Gga2 (ADP-ribosylation factor-binding protein GGA2), Mus musculus

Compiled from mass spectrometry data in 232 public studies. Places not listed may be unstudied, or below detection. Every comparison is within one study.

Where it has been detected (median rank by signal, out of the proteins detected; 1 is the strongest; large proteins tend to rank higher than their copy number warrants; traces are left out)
- primary neurons [#760 of 9200 (1 study)]
- pluripotent stem cells [#1000 of 7000 (1 study)]
- spleen B cells [#1000 of 5900 (2 studies)]
- mast cells [#1100 of 6600 (1 study)]
- CGR8 cells [#1100 of 6000 (1 study)]
- E0771 cells [#1100 of 6000 (1 study)]
- gastruloids [#1100 of 5000 (1 study)]
- gastric epithelial cells [#1100 of 4400 (1 study)]
- B cells [#1300 of 6000 (3 studies, 1100 to 2200)]
- blastocyst [#1200 of 4400 (3 studies, 1100 to 1200)]
- somites [#1600 of 7500 (1 study)]
- anterior presomitic mesoderm [#1600 of 7500 (1 study)]
- mIMCD3 cells [#1500 of 5400 (1 study)]
- posterior presomitic mesoderm [#1700 of 7400 (1 study)]
- spermatogonia [#1600 of 5900 (2 studies, 1500 to 1700)]
- activated B cells [#1800 of 7800 (2 studies)]
- B16 cells [#1500 of 5600 (1 study)]
- embryonic stem cells [#1500 of 4900 (26 studies, middle half 1400 to 1700)]
- retinal progenitor cells [#1400 of 4700 (1 study)]
- osteoclasts [#1200 of 3400 (1 study)]
- mini-oocytes [#1700 of 6000 (1 study)]
- muscle stem cells [#1900 of 6900 (1 study)]
- MEF cells [#1700 of 5100 (1 study)]
- ovary [#2100 of 7900 (1 study)]
- embryo head [#2100 of 7400 (1 study)]
- pancreatic epithelial cells [#1800 of 5400 (1 study)]
- blood progenitor cells [#2300 of 8300 (1 study)]
- immortalized macrophages [#1800 of 4900 (1 study)]
- subcutaneous adipose tissue [#2400 of 8700 (1 study)]
- MH22a cells [#2100 of 6300 (1 study)]
- lacrimal gland [#1000 of 1500 (1 study)]
- visceral adipose tissue [#2500 of 8700 (1 study)]
- embryo [#2000 of 5400 (2 studies, 1400 to 2500)]
- head [#2000 of 5800 (1 study)]
- ML-1 cells [#2400 of 7000 (1 study)]
- BV-2 cells [#2400 of 6200 (3 studies, 2000 to 3400)]
- pancreatic islets [#2700 of 7200 (4 studies, 2100 to 3100)]
- BMA3.1A7 cells [#2400 of 5500 (1 study)]
- bone marrow-derived macrophages [#2600 of 6300 (5 studies, 1600 to 3000)]
- neural stem cells [#2500 of 6000 (2 studies, 2000 to 3000)]
- Hepa 1-6 cells [#2900 of 7800 (1 study)]
- round spermatids [#2700 of 7000 (1 study)]
- heart [#2300 of 4900 (7 studies, 960 to 4500)]
- testis [#3200 of 9600 (2 studies, 3100 to 3400)]
- stomach [#2900 of 7700 (3 studies, 1500 to 4600)]
- cardiac outflow tract [#2600 of 6200 (1 study)]
- bone marrow [#2900 of 7600 (2 studies, 1900 to 3900)]
- spleen [#2900 of 7500 (9 studies, middle half 2600 to 4100)]
- marginal zone B cells [#2400 of 4900 (1 study)]
- splenic marginal zone B cells [#2400 of 4900 (1 study)]
- embryonic cerebral cortex [#2500 of 5300 (1 study)]
- primary myoblasts [#2700 of 6000 (1 study)]
- J774A.1 cells [#2700 of 5900 (1 study)]
- C2C12 cells [#2800 of 6100 (2 studies, 2500 to 3100)]
- preCFU-E bone marrow progenitors [#2400 of 4400 (1 study)]
- GT1-7 cells [#2200 of 3700 (1 study)]
- subcutaneous white adipose tissue [#3000 of 6900 (2 studies, 2500 to 3500)]
- MII oocytes [#2600 of 5200 (2 studies, 2200 to 3100)]
- IMG microglial cells [#3200 of 7700 (2 studies, 1500 to 4900)]
- cultured microglia [#3100 of 7000 (1 study)]
- peritoneal mast cells [#2500 of 4700 (1 study)]
- RAW264.7 cells [#2800 of 5700 (2 studies, 2200 to 3400)]
- pre-B cells [#2100 of 3000 (2 studies, 2000 to 2100)]
- peritoneal exudate cells [#2600 of 4700 (1 study)]
- brown adipose tissue [#3000 of 6300 (2 studies, 2700 to 3400)]
- full-grown oocytes [#2200 of 3400 (1 study)]
- colon [#3700 of 9400 (2 studies, 3200 to 4300)]
- preosteoclasts [#2900 of 5600 (1 study)]
- late 1-cell embryo [#2900 of 5200 (2 studies, 2500 to 3200)]
- spermatocytes [#3300 of 7000 (1 study)]
- spinal cord macrophages [#3600 of 8400 (1 study)]
- kidney [#3300 of 6800 (9 studies, middle half 2900 to 4100)]
- immortalized bone marrow-derived macrophages [#2900 of 5100 (3 studies, 1300 to 3400)]
- skin fibroblasts [#2900 of 5400 (1 study)]
- embryonic fibroblasts [#3300 of 6500 (16 studies, middle half 2600 to 4000)]
- cortical neurons [#3600 of 7700 (2 studies, 2600 to 4500)]
- pancreas [#3500 of 7400 (2 studies, 3000 to 4000)]
- adipose tissue [#3300 of 6500 (1 study)]
- left ventricle [#2900 of 4900 (3 studies, 2800 to 3500)]
- tenocytes [#3300 of 6200 (1 study)]
- epididymal white adipose tissue [#2900 of 4800 (3 studies, 2400 to 3700)]
- Pfa1 cells [#2700 of 4100 (1 study)]
- diaphragm [#3300 of 6100 (1 study)]
- kidney tubules [#3300 of 6100 (2 studies, 3300 to 3400)]
- macrophages [#3200 of 5500 (2 studies, 2700 to 3700)]
- right ventricle [#3100 of 5000 (2 studies, 2900 to 3200)]
- lung [#4000 of 8400 (5 studies, 3500 to 5500)]
- NIH-3T3 cells [#3300 of 5700 (3 studies, 3100 to 3800)]
- sperm [#2900 of 4600 (2 studies, 2500 to 3400)]
- iKras PDAC cells [#3200 of 5100 (1 study)]
- left atrium [#3300 of 5500 (1 study)]
- Hoxb8-derived macrophages [#3200 of 5100 (2 studies, 2600 to 3800)]
- right atrium [#3300 of 5500 (2 studies, 3200 to 3500)]
- heart left ventricle [#3000 of 4600 (2 studies, 2700 to 3300)]
- N9 microglia [#3600 of 6300 (1 study)]
- MIN6 cells [#3400 of 5600 (2 studies, 2000 to 4800)]
- fibroblasts [#3600 of 6400 (2 studies, 3300 to 3900)]
- hepatocytes [#3800 of 7100 (2 studies, 3700 to 3900)]
- aorta [#3200 of 4800 (1 study)]
- kidney glomerulus [#4400 of 8800 (1 study)]
- thymus [#4300 of 7900 (2 studies, 3300 to 5200)]
- liver [#4100 of 7300 (11 studies, middle half 3700 to 4600)]
- hippocampus [#3900 of 6400 (4 studies, 240 to 5100)]
- cortex [#4000 of 6700 (1 study)]
- Ba/F3 cells [#3400 of 4900 (1 study)]
- gonadal white adipocytes [#4300 of 7600 (1 study)]
- podocytes [#4200 of 7400 (1 study)]
- dorsal root ganglion [#4400 of 7900 (3 studies, 2700 to 4600)]
- CD8+ T cells [#4300 of 7400 (6 studies, 2900 to 4800)]
- gonadal adipose tissue [#4000 of 6400 (1 study)]
- B16-F10 cells [#4300 of 7400 (1 study)]
- skeletal muscle [#4400 of 7500 (2 studies)]
- LM3 cells [#3900 of 5800 (1 study)]
- Neuro-2a cells [#4500 of 7200 (2 studies, 4300 to 4600)]
- cytotoxic T cells [#4300 of 6800 (2 studies, 4300 to 4400)]
- MutuDC cells [#4300 of 6400 (1 study)]
- cerebral cortex [#4500 of 7000 (1 study)]
- cortical astrocytes [#4300 of 6500 (1 study)]
- femur [#4300 of 6200 (1 study)]
- NSC-34 cells [#4400 of 6300 (1 study)]
- bone marrow inflammatory monocytes [#4500 of 6700 (1 study)]
- striatum [#5300 of 8800 (1 study)]
- spinal cord stem cell cultures [#5000 of 7700 (1 study)]
- brain [#5200 of 8300 (5 studies, 4800 to 6400)]
- CD4+ T cells [#4800 of 7100 (3 studies, 2600 to 5300)]
- pancreatic cancer cells [#4900 of 7100 (1 study)]
- microglia [#5100 of 7400 (1 study)]
- hippocampal neurons [#5300 of 8000 (1 study)]

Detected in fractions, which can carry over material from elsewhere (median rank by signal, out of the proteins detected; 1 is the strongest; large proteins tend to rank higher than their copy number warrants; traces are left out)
- bone marrow, cytoplasm [#2000 of 8000 (1 study)]
- embryonic stem cells, chromatin [#2100 of 7900 (1 study)]

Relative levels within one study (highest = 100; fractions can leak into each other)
- spleen 100, thymus 27
- blastocyst 100, morula 35, MII oocytes 21, 8-cell embryo 19, down to late 2-cell embryo 14
- BV-2 cells 100, cultured microglia 41, microglia 1
- kidney 100, liver 71, brain 52
- heart 100, stomach 42, bone marrow 27, gonadal adipose tissue 24, down to large intestine 14
- fractions of neural stem cells: whole 100, cytosol 46, nucleus 24

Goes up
- blastocysts from C57BL/6J female x PWK/PhJ male mice, cultured in vitro from 8-cell embryos vs full-grown oocytes of C57BL/6J female mice | blastocyst vs full-grown oocyte | 6.9x (n=2)
- Ly6C-high CD11b-low monocytes (homeostatic osteoclast precursors) sorted from bone marrow of mice | chronic inflammation vs control, in CD11b-low precursors | 1.6x (n=4)
- sorted CD45-intermediate B220-intermediate IgM-negative pro- and pre-B cell precursors from bone marrow of mice | leukemia with heterozygous mutant IL7R vs control pro/pre-B cells | 3.4x (n=3)
- primary CD4+ T cells from mice transduced with an empty vector | CD3/CD28 activation for 24 h vs non-stimulated, empty vector | 1.5x (n=4)
- primary CD4+ T cells from mice transduced with an empty vector | CD3/CD28 activation for 48 h vs non-stimulated, empty vector | 1.9x (n=4)
- CD8+ T cells from wild-type mice | CD3/CD28 stimulation for 48 h vs not stimulated, Foxk1 knockout | 2.7x (n=4)
- mouse embryonic fibroblasts and early iPSC colonies during reprogramming with Yamanaka factors | day 3 vs day 0 of reprogramming, wild-type | 1.8x (n=3)
- mouse embryonic fibroblasts and early iPSC colonies during reprogramming with Yamanaka factors | day 3 vs day 0 of reprogramming, CYLD-deficient | 4.2x (n=3)
- immortalized mouse embryonic fibroblasts | Lonp1 siRNA knockdown vs non-targeting siRNA, both in Clpp knockout cells | quantified only in CLPP KO + LONP1 KD (n=3)
- kidney of 21-month-old male C57BL/6J mice | young plasma sEV injection vs PBS injection | 1.4x (n=4)
- Lin-negative leukemia stem cells sorted from spleens of leukemic mice | Slc6a6 (TauT) knockout vs wild type | 1.6x (n=5)
- quiescent primary lung fibroblasts from mice, grown to confluence in culture | 32 °C vs 37 °C, both in 350 mOsm/l medium | 1.3x (n=2)
- oocyte-like cells (mini-oocytes) induced in culture from mouse embryonic stem cells vs fully grown oocytes collected from ovaries of mice | 4F mini-oocytes (day 21) vs in vivo fully grown oocytes | 5.4x (n=3)
- oocyte-like cells (mini-oocytes) induced in culture from mouse embryonic stem cells vs fully grown oocytes collected from ovaries of mice | 8F mini-oocytes (day 21) vs in vivo fully grown oocytes | 5.4x (n=3)
- mouse oocytes and preimplantation embryos | morula vs 8-cell embryo | 1.7x (n=3)
- RAW264.7-Dox-Cas9 mouse macrophage cells with Cas9 induced by doxycycline | Psmb7 knockout vs ROSA control knockout, untreated | 1.7x (n=3)
- RAW264.7-Dox-Cas9 mouse macrophage cells with Cas9 induced by doxycycline | Psmb7 knockout vs ROSA control knockout, both stimulated with LPS | 1.7x (n=3)
- sorted male germ cells from mouse testis | early diplotene vs late pachytene spermatocytes | 1.7x (n=3)

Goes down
- primary B cells from mouse lymph nodes, activated in culture | LPS + IL-4 stimulation vs naive | 2.1x (n=3)
- primary B cells from mouse lymph nodes | activated vs naive | 3.3x (n=3)
- CD19+ B cells sorted from lymph nodes of adult C57BL/6 mice | LPS and IL-4 (24 h) vs naive | 1.7x (n=3)
- B cells purified from lymph nodes of adult C57BL/6 mice | anti-CD40 (40 h) vs naive | 1.5x (n=3)
- B cells purified from lymph nodes of adult C57BL/6 mice | anti-CD40 + IL-4 (40 h) vs naive | 1.6x (n=3)
- B cells purified from lymph nodes of adult C57BL/6 mice | anti-IgM (40 h) vs naive | 3.1x (n=3)
- B cells purified from lymph nodes of adult C57BL/6 mice | anti-IgM + anti-CD40 (40 h) vs naive | 3.3x (n=3); this study has 2 more such comparisons
- mouse Ba/F3 cells expressing FLT3-ITD with the insertion in the tyrosine kinase domain | quizartinib (24 h) vs untreated | 1.5x (n=4)
- membrane fraction of bone marrow cells from INR leukemic mice cultured ex vivo | methyl beta-cyclodextrin (24 h) vs vehicle | 1.5x (n=3)
- immortalized mouse embryonic fibroblasts | Clpp knockout vs control, both with non-targeting siRNA | quantified only in control (n=3)
- mouse embryonic stem cell-derived gastruloids | 96 h vs 0 h | 1.5x (n=3)
- mouse embryonic stem cell-derived gastruloids | 120 h vs 0 h | 1.5x (n=3)
- immortalised bone marrow-derived macrophages (iBMDM) from mice, control sgRNA | LPS (12 h) vs untreated | 1.9x (n=4)
- immortalized bone-marrow-derived macrophages from mice | Pam3CSK4 (100 ng/mL, 6 h) vs untreated | 1.9x (n=3)
- immortalized bone-marrow-derived macrophages from mice | transfected Kdo2-lipid A (1 ng/mL, 24 h) vs untreated | 2.1x (n=3)
- intestinal epithelial cells isolated from the colon of mice | wild-type Citrobacter rodentium infection vs uninfected | 1.4x (n=2)
- kidney of C57BL/6J mice | 4 weeks vs 1 week of age | 1.5x (n=10)
- mouse macrophages in culture | Neisseria OMVs (50 µg/mL, 24 h) vs PBS | 2.6x (n=3)
- cultured primary mouse mast cells | IgE and IL-33 vs untreated | 1.7x (n=4)
- cultured primary mouse mast cells | IL-4 and IL-33 vs untreated | 1.6x (n=4)
- oocytes isolated from mouse ovaries | postnatal day 10 vs day 5 | 2.1x (n=6)
- sorted male germ cells from mouse testis | zygotene vs leptotene spermatocytes | 2.4x (n=3)

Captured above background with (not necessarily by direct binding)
- biotinylated proteins captured from hippocampal CA1 pyramidal neurons of mice | PSD95 intrabody-TurboID vs control TurboID, wild-type mice, 6 months | quantified only in WT 6m PSD95 (n=4)

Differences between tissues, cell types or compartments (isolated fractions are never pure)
- Mus musculus | kidney vs brain | 1.9x higher (n=2)
- Mus musculus nuclear extract | kidney vs liver, ZT4 | 3.5x higher (n=3)
- Mus musculus nuclear extract | kidney vs liver, ZT7 | 3.8x higher (n=3)
- Mus musculus nuclear extract | kidney vs liver, ZT10 | 3.4x higher (n=3)
- Mus musculus | liver vs brain | 1.4x higher (n=2)
- mouse neural stem cells | nucleus vs whole cell input | 4.2x lower (n=4)
- Mus musculus | preCFU-E vs preMegE, both wild type | 2.1x higher (n=3)
- Mus musculus | thymus vs spleen | 4.1x lower (n=3)

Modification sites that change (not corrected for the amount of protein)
- S235 phosphorylation (Q6P5E6): ULK1/ULK2 double knockout mouse embryonic fibroblasts | HBSS starvation (1 h) vs fed DMEM, in ULK1-re-expressing cells | 3.5x lower (n=5)
- S286 and/or T288 phosphorylation (Q6P5E6): mouse Ba/F3 pro-B cells expressing JAK2 | JAK2 V617F vs wild-type JAK2, both untreated | quantified only in V617F untreated (n=4)
- S414 phosphorylation (Q6P5E6): mouse 3T3-L1 adipocytes differentiated in culture | insulin (100 nM, 10 min) vs no insulin, in control cells | 9.9x higher (n=6)
- S414 phosphorylation (Q6P5E6): mouse 3T3-L1 adipocytes differentiated in culture | insulin (100 nM, 10 min) vs no insulin, in dexamethasone-treated cells | quantified only in dex insulin (n=4)
- S414 phosphorylation (Q6P5E6): mouse 3T3-L1 adipocytes differentiated in culture | insulin (100 nM, 10 min) vs no insulin, in TNF-treated cells | 6.9x higher (n=4)
- S414 phosphorylation (Q6P5E6): mouse 3T3-L1 adipocytes differentiated in culture | insulin (100 nM, 10 min) vs no insulin, in antimycin A-treated cells | 8.3x higher (n=4); this study has 3 more such comparisons
- S414 phosphorylation (Q6P5E6): mouse embryonic stem cells (E14TG2a) differentiated towards epiblast-like cells | 5 min of epiblast-like cell induction vs untreated | 42x higher (n=4)
- S414 phosphorylation (Q6P5E6): mouse embryonic stem cells (E14TG2a) differentiated towards epiblast-like cells | 30 min of epiblast-like cell induction vs untreated | 34x higher (n=4)
- S414 phosphorylation (Q6P5E6): mouse embryonic stem cells (E14TG2a) differentiated towards epiblast-like cells | 1 h of epiblast-like cell induction vs untreated | 27x higher (n=4)
- S414 phosphorylation (UID102996): mouse IB10 embryonic stem cells | 0.1 Gy X-rays vs unirradiated, 0.5 h after irradiation | 1.7x lower (n=6)
- S414 phosphorylation (Q6P5E6): quiescent primary lung fibroblasts from mice, grown to confluence in culture | 450 mOsm/l medium vs 350 mOsm/l control, both at 37 °C | 1.6x lower (n=2)
- S414 phosphorylation (Q6P5E6): quiescent primary lung fibroblasts from mice, grown to confluence in culture | 32 °C vs 37 °C, both in 350 mOsm/l medium | 2.6x lower (n=2)
- S414 and/or S418 phosphorylation (Q6P5E6): mouse Ba/F3 pro-B cells expressing JAK2 | JAK2 V617F vs wild-type JAK2, both untreated | 1.7x higher (n=4)
- S414 and/or S418 phosphorylation (Q6P5E6): mouse Ba/F3 pro-B cells expressing JAK2 | EPO vs untreated, wild-type JAK2 | 2.2x higher (n=4)
- S414 and/or S418 phosphorylation (Q6P5E6): mouse Ba/F3 pro-B cells expressing JAK2 | ruxolitinib and EPO vs EPO alone, wild-type JAK2 | 2.1x lower (n=4)
- S418 phosphorylation (Q6P5E6): 3T3-L1 adipocytes differentiated in culture from fibroblasts | BCNU and auranofin (2 h) vs untreated, both without insulin | 7x higher (n=4)
- S418 phosphorylation (Q6P5E6): 3T3-L1 adipocytes differentiated in culture from fibroblasts | BCNU and auranofin (2 h) vs untreated, both stimulated with insulin | 3.1x higher (n=4)
- S418 phosphorylation (Q6P5E6): 3T3-L1 adipocytes differentiated in culture from fibroblasts | insulin stimulation vs no insulin, both untreated | 66x higher (n=4)
- S418 phosphorylation (Q6P5E6): mouse 3T3-L1 adipocytes differentiated in culture | insulin (100 nM, 10 min) vs no insulin, in control cells | 16x higher (n=6)
- S418 phosphorylation (Q6P5E6): mouse 3T3-L1 adipocytes differentiated in culture | insulin (100 nM, 10 min) vs no insulin, in TNF-treated cells | 14x higher (n=4)
- S418 phosphorylation (Q6P5E6): mouse 3T3-L1 adipocytes differentiated in culture | insulin (100 nM, 10 min) vs no insulin, in MPQ-treated cells | 28x higher (n=4)
- S418 phosphorylation (Q6P5E6): mouse 3T3-L1 adipocytes differentiated in culture | insulin (100 nM, 10 min) vs no insulin, in antimycin A-treated cells | 37x higher (n=4); this study has 3 more such comparisons
- S418 phosphorylation (Q6P5E6): mouse embryonic stem cells (E14TG2a) differentiated towards epiblast-like cells | 5 min of epiblast-like cell induction vs untreated | 49x higher (n=4)
- S418 phosphorylation (Q6P5E6): mouse embryonic stem cells (E14TG2a) differentiated towards epiblast-like cells | 30 min of epiblast-like cell induction vs untreated | 39x higher (n=4)
- S418 phosphorylation (Q6P5E6): mouse embryonic stem cells (E14TG2a) differentiated towards epiblast-like cells | 1 h of epiblast-like cell induction vs untreated | 30x higher (n=4)
- S418 phosphorylation (Q6P5E6): quiescent primary lung fibroblasts from mice, grown to confluence in culture | 32 °C vs 37 °C, both in 350 mOsm/l medium | 2.2x lower (n=2)
- S418 phosphorylation (Q6P5E6): mouse NMuMG mammary epithelial cells stably expressing the indicated construct | full-length Fgfr2 overexpression vs GFP | 4.2x higher (n=4)
- S418 phosphorylation (Q6P5E6): mouse NMuMG mammary epithelial cells stably expressing the indicated construct | Fgfr2 lacking exon 18 overexpression vs GFP | 2.6x higher (n=4)
- S418 phosphorylation (Q6P5E6): isolated pancreatic islets of mice | norepinephrine (30 min) vs untreated | 2.7x lower (n=3)
- Y423 phosphotyrosine (Q6P5E6): mouse NMuMG mammary epithelial cells stably expressing the indicated construct | Fgfr2 lacking exon 18 vs full-length Fgfr2 | 6.5x lower (n=3)